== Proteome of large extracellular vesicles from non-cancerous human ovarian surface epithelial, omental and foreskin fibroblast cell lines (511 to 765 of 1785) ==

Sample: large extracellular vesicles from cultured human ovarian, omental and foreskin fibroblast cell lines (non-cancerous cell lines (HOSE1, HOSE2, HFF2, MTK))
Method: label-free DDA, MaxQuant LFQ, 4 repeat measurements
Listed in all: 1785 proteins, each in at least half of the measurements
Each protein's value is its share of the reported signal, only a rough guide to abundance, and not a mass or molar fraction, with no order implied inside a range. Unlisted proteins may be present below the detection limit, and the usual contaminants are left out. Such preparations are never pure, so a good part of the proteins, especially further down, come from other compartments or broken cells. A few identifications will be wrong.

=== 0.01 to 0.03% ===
symbol	name	annotated_in
ACAT1	Acetyl-CoA acetyltransferase, mitochondrial	mitochondrion
ACO1	Cytoplasmic aconitate hydratase	cytoplasm and cytosol
ACTR1A	Alpha-centractin	cytoplasm and cytoskeleton
AGA	N(4)-(beta-N-acetylglucosaminyl)-L-asparaginase	lysosome
AHCY	Adenosylhomocysteinase	cytoplasm and melanosome
AIFM1	Apoptosis-inducing factor 1, mitochondrial	mitochondrion and cytoplasm
AKAP12	A-kinase anchor protein 12	cytoplasm and cell cortex
ALDH16A1	Aldehyde dehydrogenase family 16 member A1	
ALDH9A1	4-trimethylaminobutyraldehyde dehydrogenase	cytoplasm and cytosol
ANP32A	Acidic leucine-rich nuclear phosphoprotein 32 family member A	nucleus and cytoplasm
ANP32B	Acidic leucine-rich nuclear phosphoprotein 32 family member B	nucleus and cytoplasm
AP1S1	AP-1 complex subunit sigma-1A	Golgi and cytoplasmic vesicle membrane
AP2A1	AP-2 complex subunit alpha-1	cell membrane and membrane
AP2B1	AP-2 complex subunit beta	cell membrane and membrane
ARF4	ADP-ribosylation factor 4	Golgi and membrane
ARHGAP1	Rho GTPase-activating protein 1	cytoplasm
ARSA	Arylsulfatase A	endoplasmic reticulum and lysosome
ATP5F1C	ATP synthase F(1) complex subunit gamma, mitochondrial	mitochondrion
ATP5PO	ATP synthase peripheral stalk subunit OSCP, mitochondrial	mitochondrion
ATP6V0D1	V-type proton ATPase subunit d 1	membrane and lysosome
ATP6V1E1	V-type proton ATPase subunit E 1	apical cell membrane and cytoplasmic vesicle
B2M	Beta-2-microglobulin	secreted and cell surface
B3GLCT	Beta-1,3-glucosyltransferase	endoplasmic reticulum
BANF1	Barrier-to-autointegration factor	nucleus and chromosome
BASP1	Brain acid soluble protein 1	cell membrane and cell projection
BLMH	Bleomycin hydrolase	cytoplasm and cytoplasmic granule
BTF3	Transcription factor BTF3	cytoplasm and nucleus
CALM3/CALM2/CALM1	Calmodulin-3	cytoplasm and cytoskeleton
CAND1	Cullin-associated NEDD8-dissociated protein 1	cytoplasm and nucleus
CAPN1	Calpain-1 catalytic subunit	cytoplasm and cell membrane
CAPRIN1	Caprin-1	cytoplasm and cytoplasmic ribonucleoprotein granule
CARS1	Cysteine--tRNA ligase, cytoplasmic	cytoplasm
CBR1	Carbonyl reductase [NADPH] 1	cytoplasm
CD276	CD276 antigen	membrane
CD82	CD82 antigen	cell membrane and cytoplasmic vesicle
CD9	CD9 antigen	cell membrane and membrane
CDC37	Hsp90 co-chaperone Cdc37	cytoplasm
CDH2	Cadherin-2	cell membrane and sarcolemma
CFL2	Cofilin-2	nucleus and cytoplasm
CHMP4B	Charged multivesicular body protein 4b	cytoplasm and cytosol
CNDP2	Cytosolic non-specific dipeptidase	cytoplasm
CNN2	Calponin-2	
CNPY3	Protein canopy homolog 3	endoplasmic reticulum
CNPY4	Protein canopy homolog 4	secreted
COL3A1	Collagen alpha-1(III) chain	secreted and extracellular space
COL5A1	Collagen alpha-1(V) chain	secreted and extracellular space
COLGALT1	Procollagen galactosyltransferase 1	endoplasmic reticulum
CPNE3	Copine-3	nucleus and cytoplasm
CPPED1	Serine/threonine-protein phosphatase CPPED1	cytoplasm
CRELD2	Protein disulfide isomerase CRELD2	endoplasmic reticulum
CRTAP	Cartilage-associated protein	secreted and extracellular space
CSRP1	Cysteine and glycine-rich protein 1	nucleus
CTHRC1	Collagen triple helix repeat-containing protein 1	secreted and extracellular space
CTNNA2	Catenin alpha-2	cell membrane and cytoplasm
CTSA	Lysosomal protective protein	lysosome
CYB5B	Cytochrome b5 type B	mitochondrion
CYB5R3	NADH-cytochrome b5 reductase 3	endoplasmic reticulum and mitochondrion
DAG1	Dystroglycan 1	secreted and extracellular space
DCN	Decorin	secreted and extracellular space
DDOST	Dolichyl-diphosphooligosaccharide--protein glycosyltransferase 48 kDa subunit	endoplasmic reticulum
DDX17	Probable ATP-dependent RNA helicase DDX17	nucleus and nucleolus
DERA	Deoxyribose-phosphate aldolase	cytoplasm and cytoplasmic granule
DHX9	ATP-dependent RNA helicase A	nucleus and nucleoplasm
DLG1	Disks large homolog 1	cell membrane and basolateral cell membrane
DNAJB11	DnaJ homolog subfamily B member 11	endoplasmic reticulum
DPP3	Dipeptidyl peptidase 3	cytoplasm and cytosol
DUT	Deoxyuridine 5'-triphosphate nucleotidohydrolase, mitochondrial	nucleus and mitochondrion
ECE1	Endothelin-converting enzyme 1	cell membrane
ECH1	Delta(3,5)-Delta(2,4)-dienoyl-CoA isomerase, mitochondrial	mitochondrion and peroxisome
ECHS1	Enoyl-CoA hydratase, mitochondrial	mitochondrion
ECM1	Extracellular matrix protein 1	secreted and extracellular space
EIF3A	Eukaryotic translation initiation factor 3 subunit A	cytoplasm
EIF3E	Eukaryotic translation initiation factor 3 subunit E	cytoplasm and nucleus
EIF3F	Eukaryotic translation initiation factor 3 subunit F	cytoplasm
EIF3H	Eukaryotic translation initiation factor 3 subunit H	cytoplasm
EIF3I	Eukaryotic translation initiation factor 3 subunit I	cytoplasm
EPHA2	Ephrin type-A receptor 2	cell membrane and cell projection
EPHB2	Ephrin type-B receptor 2	cell membrane and cell projection
EPRS1	Bifunctional glutamate/proline--tRNA ligase	cytoplasm and cytosol
FAHD1	Oxaloacetate tautomerase FAHD1, mitochondrial	mitochondrion and cytoplasm
FAP	Prolyl endopeptidase FAP	cell surface and cell membrane
FDPS	Farnesyl pyrophosphate synthase	cytoplasm
FERMT2	Fermitin family homolog 2	cytoplasm and cell cortex
FIS1	Mitochondrial fission 1 protein	mitochondrion and peroxisome
FKBP7	Peptidyl-prolyl cis-trans isomerase FKBP7	endoplasmic reticulum
G6PD	Glucose-6-phosphate 1-dehydrogenase	cytoplasm and cytosol
GARS1	Glycine--tRNA ligase	cytoplasm and cell projection
GBA1	Lysosomal acid glucosylceramidase	lysosome
GDF15	Growth/differentiation factor 15	secreted
GLG1	Golgi apparatus protein 1	Golgi and cytoplasm
GLO1	Lactoylglutathione lyase	
GNA11	Guanine nucleotide-binding protein subunit alpha-11	cell membrane and cytoplasm
GNAS	Guanine nucleotide-binding protein G(s) subunit alpha isoforms short	cell membrane
GNPDA1	Glucosamine-6-phosphate deaminase 1	cytoplasm
GRPEL1	GrpE protein homolog 1, mitochondrial	mitochondrion
GSR	Glutathione reductase, mitochondrial	mitochondrion and cytoplasm
GSS	Glutathione synthetase	
H1-1	Histone H1.1	nucleus and chromosome
H1-10	Histone H1.10	nucleus and chromosome
H6PD	GDH/6PGL endoplasmic bifunctional protein	endoplasmic reticulum
HADH	Hydroxyacyl-coenzyme A dehydrogenase, mitochondrial	mitochondrion
HADHB	Trifunctional enzyme subunit beta, mitochondrial	mitochondrion and endoplasmic reticulum
HARS1	Histidine--tRNA ligase, cytoplasmic	cytoplasm
HEXA	Beta-hexosaminidase subunit alpha	lysosome
HMGB1/HMGB1P1	High mobility group protein B1	nucleus and chromosome
HMGB2	High mobility group protein B2	nucleus and chromosome
HNRNPA3	Heterogeneous nuclear ribonucleoprotein A3	nucleus
HPRT1	Hypoxanthine-guanine phosphoribosyltransferase	cytoplasm
HSPH1	Heat shock protein 105 kDa	cytoplasm
IDH1	Isocitrate dehydrogenase [NADP] cytoplasmic	cytoplasm and cytosol
IKBIP	Inhibitor of nuclear factor kappa-B kinase-interacting protein	endoplasmic reticulum
IPO5	Importin-5	cytoplasm and nucleus
ITGA11	Integrin alpha-11	membrane
ITGA3	Integrin alpha-3	cell membrane and cell projection
KARS1	Lysine--tRNA ligase	cytoplasm and cytosol
KIF5B	Kinesin-1 heavy chain	cytoplasm and cytoskeleton
KPNB1	Importin subunit beta-1	cytoplasm and nucleus
KRT7	Keratin, type II cytoskeletal 7	cytoplasm
LAMTOR3	Ragulator complex protein LAMTOR3	late endosome membrane
LAMTOR5	Ragulator complex protein LAMTOR5	lysosome and cytoplasm
LMAN1	Protein ERGIC-53	endoplasmic reticulum and Golgi
LNPEP	Leucyl-cystinyl aminopeptidase	cell membrane and secreted
LONP1	Lon protease homolog, mitochondrial	mitochondrion
LRPPRC	Leucine-rich PPR motif-containing protein, mitochondrial	mitochondrion and nucleus
MAT2A	S-adenosylmethionine synthase isoform type-2	
MATR3	Matrin-3	nucleus
ME1	NADP-dependent malic enzyme	cytoplasm
MRC2	C-type mannose receptor 2	membrane
MSRB3	Methionine-R-sulfoxide reductase B3	endoplasmic reticulum and mitochondrion
MT-CO2	Cytochrome c oxidase subunit 2	mitochondrion
MTAP	S-methyl-5'-thioadenosine phosphorylase	cytoplasm and nucleus
MTHFD1	C-1-tetrahydrofolate synthase, cytoplasmic	cytoplasm
NAP1L1	Nucleosome assembly protein 1-like 1	nucleus and melanosome
NDRG1	Protein NDRG1	cytoplasm and cytosol
NIPSNAP3A	Protein NipSnap homolog 3A	cytoplasm and cytosol
NPEPPS	Puromycin-sensitive aminopeptidase	cytoplasm and cytosol
NUDC	Nuclear migration protein nudC	cytoplasm and cytoskeleton
NUDT5	ADP-sugar pyrophosphatase	nucleus
OAT	Ornithine aminotransferase, mitochondrial	mitochondrion
OXCT1	Succinyl-CoA:3-ketoacid coenzyme A transferase 1, mitochondrial	mitochondrion
OXSR1	Serine/threonine-protein kinase OSR1	cytoplasm
PAICS	Bifunctional phosphoribosylaminoimidazole carboxylase/phosphoribosylaminoimidazole succinocarboxamide synthetase	
PBXIP1	Pre-B-cell leukemia transcription factor-interacting protein 1	cytoplasm and cytoskeleton
PCNA	Proliferating cell nuclear antigen	nucleus
PDCD10	Programmed cell death protein 10	cytoplasm and Golgi
PDCD6IP	Programmed cell death 6-interacting protein	cytoplasm and cytosol
PDGFRB	Platelet-derived growth factor receptor beta	cell membrane and cytoplasmic vesicle
PDIA5	Protein disulfide-isomerase A5	endoplasmic reticulum
PDLIM5	PDZ and LIM domain protein 5	postsynaptic density and presynapse
PFDN2	Prefoldin subunit 2	nucleus and cytoplasm
PFN2	Profilin-2	cytoplasm and cytoskeleton
PGD	6-phosphogluconate dehydrogenase, decarboxylating	cytoplasm
PGLS	6-phosphogluconolactonase	cytoplasm
PGM2	Phosphopentomutase	cytoplasm and cytosol
PGRMC1	Membrane-associated progesterone receptor component 1	microsome membrane and smooth endoplasmic reticulum membrane
PHB1	Prohibitin 1	mitochondrion and nucleus
PLAUR	Urokinase plasminogen activator surface receptor	cell membrane and cell projection
PLBD2	Putative phospholipase B-like 2	lysosome
PPIC	Peptidyl-prolyl cis-trans isomerase C	cytoplasm
PPIF	Peptidyl-prolyl cis-trans isomerase F, mitochondrial	mitochondrion
PPP1CA	Serine/threonine-protein phosphatase PP1-alpha catalytic subunit	cytoplasm and nucleus
PPP2CA	Serine/threonine-protein phosphatase 2A catalytic subunit alpha isoform	cytoplasm and nucleus
PRCP	Lysosomal Pro-X carboxypeptidase	lysosome
PRDX5	Peroxiredoxin-5, mitochondrial	mitochondrion and cytoplasm
PREP	Prolyl endopeptidase	cytoplasm
PRMT1	Protein arginine N-methyltransferase 1	nucleus and nucleoplasm
PSMB10	Proteasome subunit beta type-10	cytoplasm and nucleus
PSMC3	26S proteasome regulatory subunit 6A	cytoplasm and nucleus
PSMC6	26S proteasome regulatory subunit 10B	cytoplasm and nucleus
PSMD1	26S proteasome non-ATPase regulatory subunit 1	
PSMD2	26S proteasome non-ATPase regulatory subunit 2	
PSMD3	26S proteasome non-ATPase regulatory subunit 3	
PSMD8	26S proteasome non-ATPase regulatory subunit 8	
PSME1	Proteasome activator complex subunit 1	
PTGFRN	Prostaglandin F2 receptor negative regulator	endoplasmic reticulum and Golgi
PVR	Poliovirus receptor	cell membrane and secreted
PXDN	Peroxidasin homolog	secreted and extracellular space
RAB10	Ras-related protein Rab-10	cytoplasmic vesicle membrane and Golgi
RAB1B	Ras-related protein Rab-1B	cytoplasm and membrane
RAB5C	Ras-related protein Rab-5C	cell membrane and early endosome membrane
RACK1	Small ribosomal subunit protein RACK1	cell membrane and cytoplasm
RANGAP1	Ran GTPase-activating protein 1	cytoplasm and nucleus
RARS1	Arginine--tRNA ligase, cytoplasmic	cytoplasm and cytosol
RBBP7	Histone-binding protein RBBP7	nucleus
REXO2	Oligoribonuclease, mitochondrial	mitochondrion and cytoplasm
RHOG	Rho-related GTP-binding protein RhoG	cell membrane
RNH1	Ribonuclease inhibitor	cytoplasm and nucleus
RO60	RNA-binding protein RO60	cytoplasm
RP2	Protein XRP2	cell membrane and cell projection
RPL28	Large ribosomal subunit protein eL28	cytoplasm
RPL32	Large ribosomal subunit protein eL32	cytoplasm
RPL9	Large ribosomal subunit protein uL6	cytoplasm
RPN2	Dolichyl-diphosphooligosaccharide--protein glycosyltransferase subunit 2	endoplasmic reticulum
RPS10/RPS10P5	Small ribosomal subunit protein eS10	cytoplasm and nucleus
RPS17	Small ribosomal subunit protein eS17	cytoplasm and nucleus
RPS20	Small ribosomal subunit protein uS10	cytoplasm
RPS24	Small ribosomal subunit protein eS24	cytoplasm and nucleus
RPS26/RPS26P11	Small ribosomal subunit protein eS26	cytoplasm and cytosol
RUVBL1	RuvB-like 1	nucleus and nucleoplasm
RUVBL2	RuvB-like 2	nucleus and nucleoplasm
SCP2	Sterol carrier protein 2	peroxisome and cytoplasm
SCRN1	Secernin-1	cytoplasm
SDCBP	Syntenin-1	cell junction and focal adhesion
SDF2L1	Stromal cell-derived factor 2-like protein 1	endoplasmic reticulum
SEC22B	Vesicle-trafficking protein SEC22b	endoplasmic reticulum and Golgi
SEC23A	Protein transport protein Sec23A	cytoplasmic vesicle and copii-coated vesicle membrane
SEC31A	Protein transport protein Sec31A	cytoplasm and cytoplasmic vesicle
SELENOF	Selenoprotein F	endoplasmic reticulum
SELENOM	Selenoprotein M	cytoplasm and perinuclear region
SF3B3	Splicing factor 3B subunit 3	nucleus
SFPQ	Splicing factor, proline- and glutamine-rich	nucleus and cytoplasm
SGSH	N-sulphoglucosamine sulphohydrolase	lysosome
SHMT2	Serine hydroxymethyltransferase, mitochondrial	mitochondrion and cytoplasm
SLC16A3	Monocarboxylate transporter 4	cell membrane and basolateral cell membrane
SLC25A5	ADP/ATP translocase 2	mitochondrion and membrane
SLC2A1	Solute carrier family 2, facilitated glucose transporter member 1	cell membrane and melanosome
SLC38A2	Sodium-coupled neutral amino acid symporter 2	cell membrane
SLC7A5	Large neutral amino acids transporter small subunit 1	apical cell membrane and cell membrane
SMC1A	Structural maintenance of chromosomes protein 1A	nucleus and chromosome
SNRNP70	U1 small nuclear ribonucleoprotein 70 kDa	nucleus and nucleoplasm
SNRPA	U1 small nuclear ribonucleoprotein A	nucleus
SNRPF	Small nuclear ribonucleoprotein F	cytoplasm and cytosol
SRI	Sorcin	cytoplasm and sarcoplasmic reticulum membrane
SRP72	Signal recognition particle subunit SRP72	cytoplasm and endoplasmic reticulum
SRSF1	Serine/arginine-rich splicing factor 1	cytoplasm and nucleus
SRSF3	Serine/arginine-rich splicing factor 3	nucleus and cytoplasm
SSR1	Translocon-associated protein subunit alpha	endoplasmic reticulum
STIP1	Stress-induced-phosphoprotein 1	cytoplasm and nucleus
STOM	Stomatin	cell membrane and cytoplasm
STX2	Syntaxin-2	membrane
SUB1	Activated RNA polymerase II transcriptional coactivator p15	nucleus
SUPT16H	FACT complex subunit SPT16	nucleus and chromosome
TARS1	Threonine--tRNA ligase 1, cytoplasmic	cytoplasm
TGFBI	Transforming growth factor-beta-induced protein ig-h3	secreted and extracellular space
THRAP3	Thyroid hormone receptor-associated protein 3	nucleus and nucleoplasm
TMED9	Transmembrane emp24 domain-containing protein 9	endoplasmic reticulum and Golgi
TNC	Tenascin	secreted and extracellular space
TOR1AIP1	Torsin-1A-interacting protein 1	nucleus
TPBG	Trophoblast glycoprotein	cell membrane
TPP1	Tripeptidyl-peptidase 1	lysosome and melanosome
TPT1	Translationally-controlled tumor protein	cytoplasm
TRAP1	Heat shock protein 75 kDa, mitochondrial	mitochondrion
TSN	Translin	cytoplasm and nucleus
TSPAN14	Tetraspanin-14	cell membrane
TUBA1A/TUBA3D/TUBA3C/…	Tubulin alpha-1A chain	cytoplasm and cytoskeleton
TUBA1C	Tubulin alpha-1C chain	cytoplasm and cytoskeleton
TUFM	Elongation factor Tu, mitochondrial	mitochondrion
TWF2	Twinfilin-2	cytoplasm and cytoskeleton
TWSG1	Twisted gastrulation protein homolog 1	secreted
TXNDC17	Thioredoxin domain-containing protein 17	cytoplasm
TXNRD2	Thioredoxin reductase 2, mitochondrial	mitochondrion
U2SURP	U2 snRNP-associated SURP motif-containing protein	nucleus
UBE2L3/UBE2L5	Ubiquitin-conjugating enzyme E2 L3	nucleus and cytoplasm
UBE2V2	Ubiquitin-conjugating enzyme E2 variant 2	
ZYX	Zyxin	cytoplasm and cytoskeleton